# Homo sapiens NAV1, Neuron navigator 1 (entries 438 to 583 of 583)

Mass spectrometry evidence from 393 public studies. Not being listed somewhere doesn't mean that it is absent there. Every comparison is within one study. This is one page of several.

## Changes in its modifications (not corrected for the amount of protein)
- S145 phosphorylation (Q8NEY1): 4 days vs 0 min of differentiation, in human pluripotent stem cells differentiating into cerebral organoids: 1.7x lower (n=4)
- S194 phosphorylation (Q8NEY1): USP7 inhibitor (2 h) vs untreated, in human retinal pigment epithelial cells: 2.4x higher (n=3)
- S194 phosphorylation (Q8NEY1): USP7 inhibitor (4 h) vs untreated, in human retinal pigment epithelial cells: 4x higher (n=2)
- S194 phosphorylation (Q8NEY1): okadaic acid vs untreated, in human retinal pigment epithelial cells: 1.8x higher (n=3)
- S199 phosphorylation (Q8NEY1): 10% serum (10 min) vs untreated, in human cardiac myocytes (HCM) in culture: 1.8x lower (n=4)
- S199 phosphorylation (Q8NEY1): 10% serum (10 min) vs untreated, in human ML-1 cells: 2x lower (n=4)
- S199 phosphorylation (Q8NEY1): USP7 inhibitor (2 h) vs untreated, in human retinal pigment epithelial cells: 1.3x higher (n=3)
- S199 phosphorylation (Q8NEY1): USP7 inhibitor (4 h) vs untreated, in human retinal pigment epithelial cells: 1.5x higher (n=2)
- S199 phosphorylation (Q8NEY1): differentiated adipocytes (solvent) vs preadipocytes, in differentiated human SGBS adipocytes at day 12 vs human SGBS preadipocytes: quantified only in solvent (n=4)
- S199 phosphorylation (Q8NEY1): 4 days vs 0 min of differentiation, in human pluripotent stem cells differentiating into cerebral organoids: 1.5x lower (n=4)
- S296 phosphorylation (Q8NEY1): 10% serum (10 min) vs untreated, in human cardiac myocytes (HCM) in culture: 2.1x lower (n=4)
- S296 phosphorylation (Q8NEY1): USP7 inhibitor (2 h) vs untreated, in human retinal pigment epithelial cells: 1.4x lower (n=3)
- S296 phosphorylation (Q8NEY1): USP7 inhibitor (4 h) vs untreated, in human retinal pigment epithelial cells: 1.4x lower (n=2)
- S296 phosphorylation (Q8NEY1): okadaic acid vs untreated, in human retinal pigment epithelial cells: 1.7x lower (n=3)
- S296 phosphorylation (Q8NEY1): DYRK1A(WT)-SFB overexpression vs parental, in human RPE-1 retinal pigment epithelial cells: 1.4x higher (n=4)
- S296 phosphorylation (Q8NEY1): kinase-dead DYRK1A(K188R)-SFB vs wild-type DYRK1A-SFB overexpression, in human RPE-1 retinal pigment epithelial cells: 1.9x lower (n=4)
- S296 phosphorylation (Q8NEY1): differentiated adipocytes (solvent) vs preadipocytes, in differentiated human SGBS adipocytes at day 12 vs human SGBS preadipocytes: 5.3x higher (n=4)
- S305 phosphorylation (Q8NEY1): DYRK1B-SFB overexpression (doxycycline, 36 h) vs DYRK1B control line, in human RPE1 epithelial cells: 1.4x lower (n=2)
- S311 phosphorylation (Q8NEY1): okadaic acid vs untreated, in human retinal pigment epithelial cells: 2x lower (n=3)
- S311 phosphorylation (Q8NEY1): DYRK1A(WT)-SFB overexpression vs parental, in human RPE-1 retinal pigment epithelial cells: 2.1x higher (n=4)
- S311 phosphorylation (Q8NEY1): kinase-dead DYRK1A(K188R)-SFB vs wild-type DYRK1A-SFB overexpression, in human RPE-1 retinal pigment epithelial cells: 2.4x lower (n=4)
- S311 phosphorylation (Q8NEY1): 4 days vs 0 min of differentiation, in human pluripotent stem cells differentiating into cerebral organoids: 1.8x lower (n=4)
- S312 phosphorylation (Q8NEY1): calcium ionophore-derived EVs (30 min) vs PBS, in human HMEC-1 microvascular endothelial cells: 1.5x lower (n=3)
- S322 phosphorylation (Q8NEY1): USP7 inhibitor (2 h) vs untreated, in human retinal pigment epithelial cells: 1.5x higher (n=3)
- S322 phosphorylation (Q8NEY1): USP7 inhibitor (4 h) vs untreated, in human retinal pigment epithelial cells: 2x higher (n=2)
- S322 phosphorylation (Q8NEY1): okadaic acid vs untreated, in human retinal pigment epithelial cells: 1.9x higher (n=3)
- S322 phosphorylation (Q8NEY1): 4 days vs 0 min of differentiation, in human pluripotent stem cells differentiating into cerebral organoids: 1.8x lower (n=4)
- S362 phosphorylation (Q8NEY1): 10% serum (10 min) vs untreated, in human cardiac myocytes (HCM) in culture: 20x higher (n=4)
- S362 phosphorylation (Q8NEY1): 4 days vs 0 min of differentiation, in human pluripotent stem cells differentiating into cerebral organoids: 2x lower (n=4)
- S362 phosphorylation (Q8NEY1): 8 days vs 0 min of differentiation, in human pluripotent stem cells differentiating into cerebral organoids: 1.6x lower (n=4)
- S364 phosphorylation (Q8NEY1): 10% serum (10 min) vs untreated, in human cardiac myocytes (HCM) in culture: 38x lower (n=4)
- S391 phosphorylation (Q8NEY1): kinase-dead DYRK1A(K188R)-SFB vs wild-type DYRK1A-SFB overexpression, in human RPE-1 retinal pigment epithelial cells: 1.3x lower (n=4)
- S391 phosphorylation (Q8NEY1): 2 µM rosiglitazone vs solvent control, in differentiated human SGBS adipocytes at day 12: 2.4x higher (n=4)
- S391 phosphorylation (Q8NEY1): differentiated adipocytes (solvent) vs preadipocytes, in differentiated human SGBS adipocytes at day 12 vs human SGBS preadipocytes: 1.8x lower (n=4)
- S391 phosphorylation (Q8NEY1): 4 days vs 0 min of differentiation, in human pluripotent stem cells differentiating into cerebral organoids: 1.5x lower (n=4)
- S391 phosphorylation (Q8NEY1): 10 µM ALGERNON (72 h) vs untreated, in human U251 glioblastoma cells: 1.6x lower (n=4)
- S393 phosphorylation (Q8NEY1): 4 days vs 0 min of differentiation, in human pluripotent stem cells differentiating into cerebral organoids: 1.6x lower (n=4)
- S452 phosphorylation (Q8NEY1): Salmonella infection (30 min) vs uninfected, in human HCT116 cells: 1.7x higher (n=3)
- S452 phosphorylation (Q8NEY1): glucagon vs vehicle, in human hepatocellular carcinoma cells, phosphopeptide-enriched: 4x higher (n=4)
- S452 phosphorylation (Q8NEY1): 2 µM rosiglitazone vs solvent control, in differentiated human SGBS adipocytes at day 12: 2x higher (n=4)
- S452 phosphorylation (Q8NEY1): differentiated adipocytes (solvent) vs preadipocytes, in differentiated human SGBS adipocytes at day 12 vs human SGBS preadipocytes: 16x higher (n=4)
- S452 phosphorylation (Q8NEY1): 4 days vs 0 min of differentiation, in human pluripotent stem cells differentiating into cerebral organoids: 1.9x higher (n=4)
- S452 phosphorylation (Q8NEY1): 8 days vs 0 min of differentiation, in human pluripotent stem cells differentiating into cerebral organoids: 2.4x higher (n=4)
- S474 phosphorylation (Q8NEY1): DYRK1B-SFB overexpression (doxycycline, 36 h) vs DYRK1B control line, in human RPE1 epithelial cells: 1.7x lower (n=2)
- S474 phosphorylation (Q8NEY1): differentiated adipocytes (solvent) vs preadipocytes, in differentiated human SGBS adipocytes at day 12 vs human SGBS preadipocytes: 3x lower (n=4)
- S488 phosphorylation (Q8NEY1): okadaic acid vs untreated, in human retinal pigment epithelial cells: 2.5x higher (n=3)
- S490 phosphorylation (Q8NEY1): USP7 inhibitor (2 h) vs untreated, in human retinal pigment epithelial cells: 1.4x higher (n=3)
- S490 phosphorylation (Q8NEY1): USP7 inhibitor (4 h) vs untreated, in human retinal pigment epithelial cells: 1.8x higher (n=2)
- S490 phosphorylation (Q8NEY1): okadaic acid vs untreated, in human retinal pigment epithelial cells: 3.4x higher (n=3)
- S490 phosphorylation (Q8NEY1): DYRK1B-SFB overexpression (doxycycline, 36 h) vs DYRK1B control line, in human RPE1 epithelial cells: 1.7x higher (n=2)
- S490 phosphorylation (Q8NEY1): 4 days vs 0 min of differentiation, in human pluripotent stem cells differentiating into cerebral organoids: 1.3x lower (n=4)
- S507 phosphorylation (Q8NEY1): vvDD-IL2 vaccinia virus infection vs mock, in human PANC-1 pancreatic carcinoma cells: 1.4x lower (n=4)
- S528 phosphorylation (Q8NEY1): Salmonella infection (30 min) vs uninfected, in human HCT116 cells: 2x lower (n=3)
- S528 phosphorylation (Q8NEY1): Salmonella infection (2 h) vs uninfected, in human HCT116 cells: 2x lower (n=3)
- S528 phosphorylation (Q8NEY1): 4 days vs 0 min of differentiation, in human pluripotent stem cells differentiating into cerebral organoids: 3.6x higher (n=4)
- S528 phosphorylation (Q8NEY1): 8 days vs 0 min of differentiation, in human pluripotent stem cells differentiating into cerebral organoids: 2.5x higher (n=4)
- S541 phosphorylation (Q8NEY1): 10% serum (10 min) vs untreated, in human BT-474 cells: 21x higher (n=4)
- S541 phosphorylation (Q8NEY1): 10% serum (10 min) vs untreated, in human cardiac myocytes (HCM) in culture: 6x higher (n=4)
- S541 phosphorylation (Q8NEY1): Salmonella infection (30 min) vs uninfected, in human HCT116 cells: 2.8x higher (n=3)
- S541 phosphorylation (Q8NEY1): Salmonella infection (2 h) vs uninfected, in human HCT116 cells: 1.9x higher (n=3)
- S541 phosphorylation (Q8NEY1): 2 µM rosiglitazone vs solvent control, in differentiated human SGBS adipocytes at day 12: 2.1x higher (n=4)
- S579 phosphorylation (Q8NEY1): vvDD-IL2 vaccinia virus infection vs mock, in human PANC-1 pancreatic carcinoma cells: 1.6x lower (n=4)
- S579 phosphorylation (Q8NEY1): 1 day vs 0 min of differentiation, in human pluripotent stem cells differentiating into cerebral organoids: 1.5x higher (n=4)
- S579 phosphorylation (Q8NEY1): 4 days vs 0 min of differentiation, in human pluripotent stem cells differentiating into cerebral organoids: 4.7x higher (n=4)
- S579 phosphorylation (Q8NEY1): 8 days vs 0 min of differentiation, in human pluripotent stem cells differentiating into cerebral organoids: 4.3x higher (n=4)
- S604 phosphorylation (Q8NEY1): 10% serum (10 min) vs untreated, in human cardiac myocytes (HCM) in culture: 1.9x higher (n=4)
- S648 phosphorylation (Q8NEY1): 10% serum (10 min) vs untreated, in human HaCaT cells: 2.1x higher (n=4)
- S648 phosphorylation (Q8NEY1): 10% serum (10 min) vs untreated, in human MIA PaCa-2 cells: 1.5x higher (n=4)
- S648 phosphorylation (Q8NEY1): okadaic acid vs untreated, in human retinal pigment epithelial cells: 1.3x higher (n=3)
- S648 phosphorylation (Q8NEY1): DYRK1B-SFB overexpression (doxycycline, 36 h) vs DYRK1B control line, in human RPE1 epithelial cells: 1.7x higher (n=2)
- S648 phosphorylation (Q8NEY1): 2 µM rosiglitazone vs solvent control, in differentiated human SGBS adipocytes at day 12: 8x higher (n=4)
- S648 phosphorylation (Q8NEY1): differentiated adipocytes (solvent) vs preadipocytes, in differentiated human SGBS adipocytes at day 12 vs human SGBS preadipocytes: 5.9x lower (n=4)
- S648 phosphorylation (Q8NEY1): 4 days vs 0 min of differentiation, in human pluripotent stem cells differentiating into cerebral organoids: 6.8x higher (n=4)
- S648 phosphorylation (Q8NEY1): 8 days vs 0 min of differentiation, in human pluripotent stem cells differentiating into cerebral organoids: 5.8x higher (n=4)
- S654 phosphorylation (Q8NEY1): 10% serum (10 min) vs untreated, in human cardiac myocytes (HCM) in culture: 130x higher (n=4)
- S672 phosphorylation (Q8NEY1): Prostetin (250 nM, 1 h) vs DMSO, both stimulated with bFGF, in human D425 medulloblastoma cells: 1.3x lower (n=3)
- S672 phosphorylation (Q8NEY1): MRTX1257 (24 h) vs DMSO, in human NCI-H358 lung cancer cells: 1.3x higher (n=4)
- S672 phosphorylation (Q8NEY1): vvDD-IL2 vaccinia virus infection vs mock, in human PANC-1 pancreatic carcinoma cells: 1.6x lower (n=4)
- S672 phosphorylation (Q8NEY1): 2 µM rosiglitazone vs solvent control, in differentiated human SGBS adipocytes at day 12: 2.2x higher (n=4)
- S672 phosphorylation (Q8NEY1): differentiated adipocytes (solvent) vs preadipocytes, in differentiated human SGBS adipocytes at day 12 vs human SGBS preadipocytes: 4.1x higher (n=4)
- S695 phosphorylation (Q8NEY1): 10% serum (10 min) vs untreated, in human cardiac myocytes (HCM) in culture: 13x higher (n=4)
- S695 phosphorylation (Q8NEY1): SCF (30 min) vs untreated, in human skin-derived mast cells cultured from skin: 2.4x higher (n=3)
- S695 phosphorylation (Q8NEY1): SCF (30 min) vs untreated, in human skin-derived mast cells cultured from foreskin tissue: 2.4x higher (n=3)
- S695 phosphorylation (Q8NEY1): 1 day vs 0 min of differentiation, in human pluripotent stem cells differentiating into cerebral organoids: 1.7x higher (n=4)
- S695 phosphorylation (Q8NEY1): 4 days vs 0 min of differentiation, in human pluripotent stem cells differentiating into cerebral organoids: 3.4x higher (n=4)
- S695 phosphorylation (Q8NEY1): 8 days vs 0 min of differentiation, in human pluripotent stem cells differentiating into cerebral organoids: 2.5x higher (n=4)
- S696 phosphorylation (Q8NEY1): 10% serum (10 min) vs untreated, in human HaCaT cells: 52x lower (n=4)
- S754 phosphorylation (Q8NEY1): okadaic acid vs untreated, in human retinal pigment epithelial cells: 3.1x higher (n=3)
- S754 phosphorylation (Q8NEY1): 4 days vs 0 min of differentiation, in human pluripotent stem cells differentiating into cerebral organoids: 2.7x higher (n=4)
- S754 phosphorylation (Q8NEY1): 8 days vs 0 min of differentiation, in human pluripotent stem cells differentiating into cerebral organoids: 2.4x higher (n=4)
- S754 phosphorylation (Q8NEY1): 10 µM ALGERNON (72 h) vs untreated, in human U251 glioblastoma cells: 1.6x lower (n=4)
- S757 phosphorylation (Q8NEY1): Salmonella infection (30 min) vs uninfected, in human HCT116 cells: 1.8x lower (n=3)
- S760 phosphorylation (Q8NEY1): 10% serum (10 min) vs untreated, in human cardiac myocytes (HCM) in culture: 1.5x lower (n=4)
- S760 phosphorylation (Q8NEY1): MRTX1257 (24 h) vs DMSO, in human NCI-H358 lung cancer cells: 1.6x higher (n=4)
- S760 phosphorylation (Q8NEY1): Salmonella infection (30 min) vs uninfected, in human HCT116 cells: 1.9x lower (n=3)
- S760 phosphorylation (Q8NEY1): 14H SGK inhibitor vs DMSO, both with IGF1, in human HEK293 cells: 1.7x lower (n=3)
- S760 phosphorylation (Q8NEY1): glucagon vs vehicle, in human hepatocellular carcinoma cells, phosphopeptide-enriched: 2x lower (n=4)
- S760 phosphorylation (Q8NEY1): kinase-dead DYRK1A(K188R)-SFB vs wild-type DYRK1A-SFB overexpression, in human RPE-1 retinal pigment epithelial cells: 1.3x lower (n=4)
- S760 phosphorylation (Q8NEY1): 2 µM rosiglitazone vs solvent control, in differentiated human SGBS adipocytes at day 12: quantified only in rosiglitazone (n=4)
- S760 phosphorylation (Q8NEY1): 4 days vs 0 min of differentiation, in human pluripotent stem cells differentiating into cerebral organoids: 1.6x higher (n=4)
- S760 phosphorylation (Q8NEY1): 8 days vs 0 min of differentiation, in human pluripotent stem cells differentiating into cerebral organoids: 1.7x higher (n=4)
- S763 phosphorylation (Q8NEY1): MRTX1257 (72 h) vs DMSO, in human NCI-H358 lung cancer cells: 1.3x higher (n=4)
- S763 phosphorylation (Q8NEY1): 14H SGK inhibitor vs DMSO, both with IGF1, in human HEK293 cells: 2.1x lower (n=3)
- S763 phosphorylation (Q8NEY1): USP7 inhibitor (2 h) vs untreated, in human retinal pigment epithelial cells: 3.4x lower (n=3)
- S763 phosphorylation (Q8NEY1): USP7 inhibitor (4 h) vs untreated, in human retinal pigment epithelial cells: 3x lower (n=2)
- S763 phosphorylation (Q8NEY1): okadaic acid vs untreated, in human retinal pigment epithelial cells: 3.6x lower (n=3)
- S763 phosphorylation (Q8NEY1): 4 days vs 0 min of differentiation, in human pluripotent stem cells differentiating into cerebral organoids: 1.6x higher (n=4)
- S763 phosphorylation (Q8NEY1): 8 days vs 0 min of differentiation, in human pluripotent stem cells differentiating into cerebral organoids: 1.6x higher (n=4)
- S791 phosphorylation (Q8NEY1): 30 min anti-IgM stimulation vs unstimulated, both with DMSO solvent, in human BL-2 Burkitt lymphoma cells: 1.5x higher (n=2)
- S797 phosphorylation (Q8NEY1): 10% serum (10 min) vs untreated, in human cardiac myocytes (HCM) in culture: 2x lower (n=4)
- S797 phosphorylation (Q8NEY1): 4 days vs 0 min of differentiation, in human pluripotent stem cells differentiating into cerebral organoids: 3.1x higher (n=4)
- S797 phosphorylation (Q8NEY1): 8 days vs 0 min of differentiation, in human pluripotent stem cells differentiating into cerebral organoids: 2.1x higher (n=4)
- S806 phosphorylation (Q8NEY1): 2 µM rosiglitazone vs solvent control, in differentiated human SGBS adipocytes at day 12: 3x higher (n=4)
- S806 phosphorylation (Q8NEY1): differentiated adipocytes (solvent) vs preadipocytes, in differentiated human SGBS adipocytes at day 12 vs human SGBS preadipocytes: 2.1x higher (n=4)
- S808 phosphorylation (Q8NEY1): CT45 siRNA vs control siRNA, carboplatin, in human 59M ovarian cancer cells: 1.6x lower (n=4)
- S808 phosphorylation (Q8NEY1): 2 µM rosiglitazone vs solvent control, in differentiated human SGBS adipocytes at day 12: 3.4x higher (n=4)
- S808 phosphorylation (Q8NEY1): differentiated adipocytes (solvent) vs preadipocytes, in differentiated human SGBS adipocytes at day 12 vs human SGBS preadipocytes: 2.2x higher (n=4)
- S808 phosphorylation (Q8NEY1): hypoxia and glucose deprivation vs normoxia and glucose-replete, in human T24 bladder cancer cells: 3.8x lower (n=3)
- S884 phosphorylation (Q8NEY1): 8 days vs 0 min of differentiation, in human pluripotent stem cells differentiating into cerebral organoids: 1.7x higher (n=4)
- S90 phosphorylation (Q8NEY1): USP7 inhibitor (2 h) vs untreated, in human retinal pigment epithelial cells: 1.4x higher (n=3)
- S90 phosphorylation (Q8NEY1): USP7 inhibitor (4 h) vs untreated, in human retinal pigment epithelial cells: 1.5x higher (n=2)
- S90 phosphorylation (Q8NEY1): DYRK1B-SFB overexpression (doxycycline, 36 h) vs DYRK1B control line, in human RPE1 epithelial cells: 2.1x higher (n=2)
- S90 phosphorylation (Q8NEY1): 2 µM rosiglitazone vs solvent control, in differentiated human SGBS adipocytes at day 12: 49x higher (n=4)
- S90 phosphorylation (Q8NEY1): 4 days vs 0 min of differentiation, in human pluripotent stem cells differentiating into cerebral organoids: 2.1x lower (n=4)
- S954 phosphorylation (Q8NEY1): USP7 inhibitor (2 h) vs untreated, in human retinal pigment epithelial cells: 1.6x higher (n=3)
- S954 phosphorylation (Q8NEY1): USP7 inhibitor (4 h) vs untreated, in human retinal pigment epithelial cells: 1.7x higher (n=2)
- S954 phosphorylation (Q8NEY1): okadaic acid vs untreated, in human retinal pigment epithelial cells: 1.4x higher (n=3)
- S964 phosphorylation (Q8NEY1): advanced heart failure vs non-failing control, in left ventricle myocardium of adult humans: 5.5x lower (n=8)
- S964 phosphorylation (Q8NEY1): 4 days vs 0 min of differentiation, in human pluripotent stem cells differentiating into cerebral organoids: 2.2x higher (n=4)
- S964 phosphorylation (Q8NEY1): 8 days vs 0 min of differentiation, in human pluripotent stem cells differentiating into cerebral organoids: 2x higher (n=4)
- T1170 phosphorylation (Q8NEY1): 10% serum (10 min) vs untreated, in human cardiac myocytes (HCM) in culture: 5.4x lower (n=4)
- T1170 phosphorylation (Q8NEY1): 10% serum (10 min) vs untreated, in human HaCaT cells: 17x lower (n=4)
- T159 phosphorylation (Q8NEY1): 10% serum (10 min) vs untreated, in human cardiac myocytes (HCM) in culture: 2.5x lower (n=4)
- T357 phosphorylation (Q8NEY1): differentiated adipocytes (solvent) vs preadipocytes, in differentiated human SGBS adipocytes at day 12 vs human SGBS preadipocytes: quantified only in preadipocytes (n=4)
- T453 phosphorylation (Q8NEY1): Salmonella infection (30 min) vs uninfected, in human HCT116 cells: 1.7x higher (n=3)
- T453 phosphorylation (Q8NEY1): Salmonella infection for 2 h vs 30 min, in human HCT116 cells: 1.5x lower (n=3)
- T627 phosphorylation (Q8NEY1): 10% serum (10 min) vs untreated, in human cardiac myocytes (HCM) in culture: 2.1x lower (n=4)
- T627 phosphorylation (Q8NEY1): 10% serum (10 min) vs untreated, in human ML-1 cells: 1.8x lower (n=4)
- T627 phosphorylation (Q8NEY1): 8 days vs 0 min of differentiation, in human pluripotent stem cells differentiating into cerebral organoids: 2.4x higher (n=4)
- T647 phosphorylation (Q8NEY1): 2 µM rosiglitazone vs solvent control, in differentiated human SGBS adipocytes at day 12: 5.3x higher (n=4)
- T647 phosphorylation (Q8NEY1): differentiated adipocytes (solvent) vs preadipocytes, in differentiated human SGBS adipocytes at day 12 vs human SGBS preadipocytes: 4.3x lower (n=4)
- T726 phosphorylation (Q8NEY1): 4 days vs 0 min of differentiation, in human pluripotent stem cells differentiating into cerebral organoids: 1.8x higher (n=4)
- T726 phosphorylation (Q8NEY1): 8 days vs 0 min of differentiation, in human pluripotent stem cells differentiating into cerebral organoids: 2.4x higher (n=4)
- T727 phosphorylation (Q8NEY1): 10% serum (10 min) vs untreated, in human HaCaT cells: 18x higher (n=4)
- T942 phosphorylation (Q8NEY1): Prostetin (250 nM, 1 h) vs DMSO, both stimulated with bFGF, in human D425 medulloblastoma cells: 1.8x lower (n=3)
- T942 phosphorylation (Q8NEY1): okadaic acid vs untreated, in human retinal pigment epithelial cells: 3.3x higher (n=3)